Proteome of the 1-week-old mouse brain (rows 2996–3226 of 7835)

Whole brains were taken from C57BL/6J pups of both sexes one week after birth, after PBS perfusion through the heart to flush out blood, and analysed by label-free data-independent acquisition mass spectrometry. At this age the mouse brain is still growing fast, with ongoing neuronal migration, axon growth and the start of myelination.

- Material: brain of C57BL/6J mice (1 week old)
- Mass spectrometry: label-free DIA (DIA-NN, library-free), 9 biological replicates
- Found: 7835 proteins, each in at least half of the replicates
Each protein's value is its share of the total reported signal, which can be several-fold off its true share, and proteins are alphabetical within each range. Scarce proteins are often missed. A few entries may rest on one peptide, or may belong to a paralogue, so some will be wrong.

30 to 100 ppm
{"symbol": "Akr1b10", "protein": "Aldo-keto reductase family 1, member B10 (aldose reductase)"}
{"symbol": "Ankrd17", "protein": "Ankyrin repeat domain-containing protein 17"}
{"symbol": "Aplp2", "protein": "Amyloid beta precursor like protein 2"}
{"symbol": "Arfip2", "protein": "Arfaptin-2"}
{"symbol": "Arl15", "protein": "ADP-ribosylation factor-like protein 15"}
{"symbol": "Asah1", "protein": "Acid ceramidase"}
{"symbol": "Atg7", "protein": "Ubiquitin-like modifier-activating enzyme ATG7"}
{"symbol": "Bag2", "protein": "BAG family molecular chaperone regulator 2"}
{"symbol": "Baz1b", "protein": "Tyrosine-protein kinase BAZ1B"}
{"symbol": "Bckdha", "protein": "2-oxoisovalerate dehydrogenase subunit alpha, mitochondrial"}
{"symbol": "Bckdhb", "protein": "2-oxoisovalerate dehydrogenase subunit beta, mitochondrial"}
{"symbol": "Cc2d1a", "protein": "Coiled-coil and C2 domain-containing protein 1A"}
{"symbol": "Ccs", "protein": "Copper chaperone for superoxide dismutase"}
{"symbol": "Cdh11", "protein": "Cadherin-11"}
{"symbol": "Cdk2ap1", "protein": "Cyclin-dependent kinase 2-associated protein 1"}
{"symbol": "Cdkn1b", "protein": "Cyclin-dependent kinase inhibitor 1B"}
{"symbol": "Chchd4", "protein": "Mitochondrial intermembrane space import and assembly protein 40"}
{"symbol": "Ciao2b", "protein": "Cytosolic iron-sulfur assembly component 2B"}
{"symbol": "Cisd2", "protein": "CDGSH iron-sulfur domain-containing protein 2"}
{"symbol": "Cluh", "protein": "Clustered mitochondria protein homolog"}
{"symbol": "Cnpy3", "protein": "Protein canopy homolog 3"}
{"symbol": "Cox7a2l", "protein": "Cytochrome c oxidase subunit 7A2-like, mitochondrial"}
{"symbol": "Crot", "protein": "Peroxisomal carnitine O-octanoyltransferase"}
{"symbol": "Csdc2", "protein": "Cold shock domain-containing protein C2"}
{"symbol": "Csnk1e", "protein": "Casein kinase I isoform epsilon"}
{"symbol": "Csnk1g3", "protein": "Casein kinase I isoform gamma-3"}
{"symbol": "Cstf3", "protein": "Cleavage stimulation factor subunit 3"}
{"symbol": "Ctif", "protein": "CBP80/20-dependent translation initiation factor"}
{"symbol": "Dhrs4", "protein": "Dehydrogenase/reductase SDR family member 4"}
{"symbol": "Dhx29", "protein": "ATP-dependent RNA helicase DHX29"}
{"symbol": "Dhx57", "protein": "Putative ATP-dependent RNA helicase DHX57"}
{"symbol": "Dmd", "protein": "Dystrophin"}
{"symbol": "Dnajc12", "protein": "DnaJ homolog subfamily C member 12"}
{"symbol": "Dnajc3", "protein": "DnaJ homolog subfamily C member 3"}
{"symbol": "Dpp8", "protein": "Dipeptidyl peptidase 8"}
{"symbol": "Dst", "protein": "Dystonin"}
{"symbol": "Dusp3", "protein": "Dual specificity protein phosphatase 3"}
{"symbol": "Eif2b2", "protein": "Translation initiation factor eIF2B subunit beta"}
{"symbol": "Emc3", "protein": "ER membrane protein complex subunit 3"}
{"symbol": "Eml1", "protein": "Echinoderm microtubule-associated protein-like 1"}
{"symbol": "Ermp1", "protein": "Endoplasmic reticulum metallopeptidase 1"}
{"symbol": "Fahd2a", "protein": "Oxaloacetate tautomerase Fahd2a, mitochondrial"}
{"symbol": "Fam114a2", "protein": "Protein FAM114A2"}
{"symbol": "Fkbp10", "protein": "Peptidyl-prolyl cis-trans isomerase FKBP10"}
{"symbol": "Fmnl3", "protein": "Formin-like protein 3"}
{"symbol": "Ggps1", "protein": "Geranylgeranyl pyrophosphate synthase"}
{"symbol": "Golm2", "protein": "Protein GOLM2"}
{"symbol": "Grin2b", "protein": "Glutamate receptor ionotropic, NMDA 2B"}
{"symbol": "Hdac1", "protein": "Histone deacetylase 1"}
{"symbol": "Hectd1", "protein": "E3 ubiquitin-protein ligase HECTD1"}
{"symbol": "Hid1", "protein": "Protein HID1"}
{"symbol": "Hspa12b", "protein": "Heat shock 70 kDa protein 12B"}
{"symbol": "Iah1", "protein": "Isoamyl acetate-hydrolyzing esterase 1 homolog"}
{"symbol": "Inpp5a", "protein": "Inositol polyphosphate-5-phosphatase A"}
{"symbol": "Itgav", "protein": "Integrin alpha-V"}
{"symbol": "Kcnc2", "protein": "Voltage-gated potassium channel KCNC2"}
{"symbol": "Kif14", "protein": "Kinesin-like protein KIF14"}
{"symbol": "Kifbp", "protein": "KIF-binding protein"}
{"symbol": "Krt28", "protein": "Keratin, type I cytoskeletal 28"}
{"symbol": "Lima1", "protein": "LIM domain and actin-binding protein 1"}
{"symbol": "Lnpep", "protein": "Leucyl-cystinyl aminopeptidase"}
{"symbol": "Lsm2", "protein": "U6 snRNA-associated Sm-like protein LSm2"}
{"symbol": "Magi1", "protein": "Membrane-associated guanylate kinase, WW and PDZ domain-containing protein 1"}
{"symbol": "Malt1", "protein": "Mucosa-associated lymphoid tissue lymphoma translocation protein 1 homolog"}
{"symbol": "Map2k3", "protein": "Dual specificity mitogen-activated protein kinase kinase 3"}
{"symbol": "Map7d2", "protein": "MAP7 domain-containing protein 2"}
{"symbol": "Mapk10", "protein": "Mitogen-activated protein kinase 10"}
{"symbol": "Mapk8ip3", "protein": "C-Jun-amino-terminal kinase-interacting protein 3"}
{"symbol": "Mccc2", "protein": "Methylcrotonoyl-CoA carboxylase beta chain, mitochondrial"}
{"symbol": "Mcm3", "protein": "DNA replication licensing factor MCM3"}
{"symbol": "Memo1", "protein": "Protein MEMO1"}
{"symbol": "Mlf2", "protein": "Myeloid leukemia factor 2"}
{"symbol": "Mms19", "protein": "MMS19 nucleotide excision repair protein homolog"}
{"symbol": "Mpped2", "protein": "Metallophosphoesterase MPPED2"}
{"symbol": "Mras", "protein": "Ras-related protein M-Ras"}
{"symbol": "Mrpl22", "protein": "Large ribosomal subunit protein uL22m"}
{"symbol": "Mrps16", "protein": "Small ribosomal subunit protein bS16m"}
{"symbol": "Mrps22", "protein": "Small ribosomal subunit protein mS22"}
{"symbol": "Mrps5", "protein": "Small ribosomal subunit protein uS5m"}
{"symbol": "Msra", "protein": "Mitochondrial peptide methionine sulfoxide reductase"}
{"symbol": "Mtnd5", "protein": "NADH-ubiquinone oxidoreductase chain 5"}
{"symbol": "Mturn", "protein": "Maturin"}
{"symbol": "Naa35", "protein": "N-alpha-acetyltransferase 35, NatC auxiliary subunit"}
{"symbol": "Naga", "protein": "Alpha-N-acetylgalactosaminidase"}
{"symbol": "Nr2f2", "protein": "COUP transcription factor 2"}
{"symbol": "Nt5c3b", "protein": "7-methylguanosine phosphate-specific 5'-nucleotidase"}
{"symbol": "Nxf1", "protein": "Nuclear RNA export factor 1"}
{"symbol": "Osbpl2", "protein": "Oxysterol-binding protein-related protein 2"}
{"symbol": "Oxa1l", "protein": "Mitochondrial inner membrane protein OXA1L"}
{"symbol": "Papss2", "protein": "Bifunctional 3'-phosphoadenosine 5'-phosphosulfate synthase 2"}
{"symbol": "Pcdh10", "protein": "Protocadherin 10"}
{"symbol": "Pcp2", "protein": "Purkinje cell protein 2"}
{"symbol": "Pcp4l1", "protein": "Purkinje cell protein 4-like protein 1"}
{"symbol": "Pdcl3", "protein": "Phosducin-like protein 3"}
{"symbol": "Pdk1", "protein": "[Pyruvate dehydrogenase (acetyl-transferring)] kinase isozyme 1, mitochondrial"}
{"symbol": "Pin4", "protein": "Peptidyl-prolyl cis-trans isomerase NIMA-interacting 4"}
{"symbol": "Plcl2", "protein": "Inactive phospholipase C-like protein 2"}
{"symbol": "Pls3", "protein": "Plastin-3"}
{"symbol": "Pmpca", "protein": "Mitochondrial-processing peptidase subunit alpha"}
{"symbol": "Pmvk", "protein": "Phosphomevalonate kinase"}
{"symbol": "Poldip3", "protein": "Polymerase delta-interacting protein 3"}
{"symbol": "Polr3f", "protein": "DNA-directed RNA polymerase III subunit RPC6"}
{"symbol": "Ppfibp1", "protein": "Liprin-beta-1"}
{"symbol": "Ppp2r2d", "protein": "Serine/threonine-protein phosphatase 2A 55 kDa regulatory subunit B delta isoform"}
{"symbol": "Ppp4c", "protein": "Serine/threonine-protein phosphatase 4 catalytic subunit"}
{"symbol": "Prkaa2", "protein": "5'-AMP-activated protein kinase catalytic subunit alpha-2"}
{"symbol": "Prpf3", "protein": "U4/U6 small nuclear ribonucleoprotein Prp3"}
{"symbol": "Prr3", "protein": "Proline-rich protein 3"}
{"symbol": "Ptcd3", "protein": "Small ribosomal subunit protein mS39"}
{"symbol": "Ptdss2", "protein": "Phosphatidylserine synthase 2"}
{"symbol": "Ptgfrn", "protein": "Prostaglandin F2 receptor negative regulator"}
{"symbol": "Ptgr2", "protein": "Prostaglandin reductase 2"}
{"symbol": "Ptrhd1", "protein": "Putative peptidyl-tRNA hydrolase PTRHD1"}
{"symbol": "Rabggtb", "protein": "Geranylgeranyl transferase type-2 subunit beta"}
{"symbol": "Rabl6", "protein": "Rab-like protein 6"}
{"symbol": "Racgap1", "protein": "Rac GTPase-activating protein 1"}
{"symbol": "Ralgapb", "protein": "Ral GTPase-activating protein subunit beta"}
{"symbol": "Rasa1", "protein": "RAS p21 protein activator 1"}
{"symbol": "Rnf2", "protein": "E3 ubiquitin-protein ligase RING2"}
{"symbol": "Rtl8b", "protein": "CAAX box 1 homolog A (Human)"}
{"symbol": "Rwdd4", "protein": "RWD domain-containing protein 4"}
{"symbol": "Sdc1", "protein": "Syndecan-1"}
{"symbol": "Sec11c", "protein": "Signal peptidase complex catalytic subunit SEC11C"}
{"symbol": "Sgpl1", "protein": "Sphingosine-1-phosphate lyase 1"}
{"symbol": "Sh3pxd2b", "protein": "SH3 and PX domain-containing protein 2B"}
{"symbol": "Slc12a9", "protein": "Solute carrier family 12 member 9"}
{"symbol": "Slc29a1", "protein": "Equilibrative nucleoside transporter 1"}
{"symbol": "Slc39a6", "protein": "Zinc transporter ZIP6"}
{"symbol": "Slc44a2", "protein": "Choline transporter-like protein 2"}
{"symbol": "Slc7a8", "protein": "Large neutral amino acids transporter small subunit 2"}
{"symbol": "Snap23", "protein": "Synaptosomal-associated protein 23"}
{"symbol": "Spcs3", "protein": "Signal peptidase complex subunit 3"}
{"symbol": "Stau2", "protein": "Double-stranded RNA-binding protein Staufen homolog 2"}
{"symbol": "Syne2", "protein": "Nesprin-2"}
{"symbol": "Synrg", "protein": "Synergin gamma"}
{"symbol": "Taco1", "protein": "Translational activator of cytochrome c oxidase 1"}
{"symbol": "Tgm3", "protein": "Protein-glutamine gamma-glutamyltransferase E"}
{"symbol": "Thoc2", "protein": "THO complex subunit 2"}
{"symbol": "Thyn1", "protein": "Thymocyte nuclear protein 1"}
{"symbol": "Timm29", "protein": "Mitochondrial import inner membrane translocase subunit Tim29"}
{"symbol": "Tmem106b", "protein": "Transmembrane protein 106B"}
{"symbol": "Tnks1bp1", "protein": "182 kDa tankyrase-1-binding protein"}
{"symbol": "Tpp1", "protein": "Tripeptidyl-peptidase 1"}
{"symbol": "Ttc1", "protein": "Tetratricopeptide repeat protein 1"}
{"symbol": "Ttl", "protein": "Tubulin--tyrosine ligase"}
{"symbol": "Ttyh1", "protein": "Protein tweety homolog 1"}
{"symbol": "Uba5", "protein": "Ubiquitin-like modifier-activating enzyme 5"}
{"symbol": "Ubxn7", "protein": "UBX domain-containing protein 7"}
{"symbol": "Uroc1", "protein": "Urocanate hydratase"}
{"symbol": "Ushbp1", "protein": "Harmonin-binding protein USHBP1"}
{"symbol": "Vmn2r86", "protein": "Vomeronasal 2, receptor 86"}
{"symbol": "Vps33b", "protein": "Vacuolar protein sorting-associated protein 33B"}
{"symbol": "Vps50", "protein": "Syndetin"}
{"symbol": "Vwa5a", "protein": "von Willebrand factor A domain-containing protein 5A"}
{"symbol": "Wdr26", "protein": "WD repeat-containing protein 26"}
{"symbol": "Wdr44", "protein": "WD repeat-containing protein 44"}
{"symbol": "Wdr48", "protein": "WD repeat-containing protein 48"}
{"symbol": "Wnk2", "protein": "Serine/threonine-protein kinase WNK2"}
{"symbol": "Xpot", "protein": "Exportin-T"}
{"symbol": "Zc3h7a", "protein": "Zinc finger CCCH type-containing 7 A"}
{"symbol": "Znf532", "protein": "Zinc finger protein 532"}

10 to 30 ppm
{"gene_name": "Aars2", "name": "Alanine--tRNA ligase, mitochondrial"}
{"gene_name": "Acy1", "name": "Aminoacylase-1"}
{"gene_name": "Adam23", "name": "Disintegrin and metalloproteinase domain-containing protein 23"}
{"gene_name": "Aida", "name": "Axin interactor, dorsalization-associated protein"}
{"gene_name": "Ak4", "name": "Adenylate kinase 4, mitochondrial"}
{"gene_name": "Apob", "name": "Apolipoprotein B-100"}
{"gene_name": "Arl2bp", "name": "ADP-ribosylation factor-like protein 2-binding protein"}
{"gene_name": "Arl6", "name": "ADP-ribosylation factor-like protein 6"}
{"gene_name": "Birc6", "name": "Dual E2 ubiquitin-conjugating enzyme/E3 ubiquitin-protein ligase BIRC6"}
{"gene_name": "Cdc42ep4", "name": "Cdc42 effector protein 4"}
{"gene_name": "Cdk11b", "name": "Cyclin-dependent kinase 11B"}
{"gene_name": "Cnr1", "name": "Cannabinoid receptor 1"}
{"gene_name": "Col4a1", "name": "Collagen alpha-1(IV) chain"}
{"gene_name": "Commd2", "name": "COMM domain-containing protein 2"}
{"gene_name": "Creld2", "name": "Protein disulfide isomerase Creld2"}
{"gene_name": "Cyth3", "name": "Cytohesin-3"}
{"gene_name": "Dap3", "name": "Small ribosomal subunit protein mS29"}
{"gene_name": "Dner", "name": "Delta and Notch-like epidermal growth factor-related receptor"}
{"gene_name": "Drap1", "name": "Dr1-associated corepressor"}
{"gene_name": "Fbxo2", "name": "F-box only protein 2"}
{"gene_name": "Fip1l1", "name": "Pre-mRNA 3'-end-processing factor FIP1"}
{"gene_name": "Gbf1", "name": "Golgi-specific brefeldin A-resistance guanine nucleotide exchange factor 1"}
{"gene_name": "Gpr37l1", "name": "G-protein coupled receptor 37-like 1"}
{"gene_name": "Gprin3", "name": "G protein-regulated inducer of neurite outgrowth 3"}
{"gene_name": "Gstm4", "name": "Glutathione S-transferase Mu 4"}
{"gene_name": "Gtf2a1", "name": "Transcription initiation factor IIA subunit 1"}
{"gene_name": "Hsd17b11", "name": "Estradiol 17-beta-dehydrogenase 11"}
{"gene_name": "Iqgap1", "name": "Ras GTPase-activating-like protein IQGAP1"}
{"gene_name": "Iscu", "name": "Iron-sulfur cluster assembly enzyme ISCU"}
{"gene_name": "Itga6", "name": "Integrin alpha-6"}
{"gene_name": "Kidins220", "name": "Kinase D-interacting substrate 220"}
{"gene_name": "Krt2", "name": "Keratin, type II cytoskeletal 2 epidermal"}
{"gene_name": "Larp7", "name": "La-related protein 7"}
{"gene_name": "Lclat1", "name": "Lysocardiolipin acyltransferase 1"}
{"gene_name": "Lysmd1", "name": "LysM and putative peptidoglycan-binding domain-containing protein 1"}
{"gene_name": "Mrpl38", "name": "Large ribosomal subunit protein mL38"}
{"gene_name": "Mycbp", "name": "c-Myc-binding protein"}
{"gene_name": "Nacad", "name": "NAC-alpha domain-containing protein 1"}
{"gene_name": "Nudcd1", "name": "NudC domain-containing protein 1"}
{"gene_name": "Nudt9", "name": "ADP-ribose pyrophosphatase, mitochondrial"}
{"gene_name": "Nup214", "name": "Nuclear pore complex protein Nup214"}
{"gene_name": "Omp", "name": "Olfactory marker protein"}
{"gene_name": "Opa3", "name": "Optic atrophy 3 protein homolog"}
{"gene_name": "Oxr1", "name": "Oxidation resistance protein 1"}
{"gene_name": "Pick1", "name": "PRKCA-binding protein"}
{"gene_name": "Ppp1r12c", "name": "Protein phosphatase 1 regulatory subunit 12C"}
{"gene_name": "Rabgap1l", "name": "Rab GTPase-activating protein 1-like"}
{"gene_name": "Rad21", "name": "Double-strand-break repair protein rad21 homolog"}
{"gene_name": "Ranbp2", "name": "E3 SUMO-protein ligase RanBP2"}
{"gene_name": "Reln", "name": "Reelin"}
{"gene_name": "Rexo2", "name": "Oligoribonuclease, mitochondrial"}
{"gene_name": "Rpa2", "name": "Replication protein A 32 kDa subunit"}
{"gene_name": "Selenof", "name": "Selenoprotein F"}
{"gene_name": "Sf3b4", "name": "Splicing factor 3B subunit 4"}
{"gene_name": "Shoc2", "name": "Leucine-rich repeat protein SHOC-2"}
{"gene_name": "Sik3", "name": "Serine/threonine-protein kinase SIK3"}
{"gene_name": "Slc12a7", "name": "Solute carrier family 12 member 7"}
{"gene_name": "Smarca2", "name": "SWI/SNF-related matrix-associated actin-dependent regulator of chromatin subfamily A member 2"}
{"gene_name": "Tenm2", "name": "Teneurin-2"}
{"gene_name": "Tenm4", "name": "Teneurin-4"}
{"gene_name": "Thtpa", "name": "Thiamine-triphosphatase"}
{"gene_name": "Timm22", "name": "Mitochondrial import inner membrane translocase subunit Tim22"}
{"gene_name": "Tmeff1", "name": "Tomoregulin-1"}
{"gene_name": "Trappc10", "name": "Trafficking protein particle complex subunit 10"}
{"gene_name": "Trappc9", "name": "Trafficking protein particle complex subunit 9"}
{"gene_name": "Ube2g1", "name": "Ubiquitin-conjugating enzyme E2 G1"}
{"gene_name": "Ube2h", "name": "Ubiquitin-conjugating enzyme E2 H"}
{"gene_name": "Vav3", "name": "Guanine nucleotide exchange factor VAV3"}
{"gene_name": "Wdr18", "name": "WD repeat-containing protein 18"}
{"gene_name": "Wnk1", "name": "Serine/threonine-protein kinase WNK1"}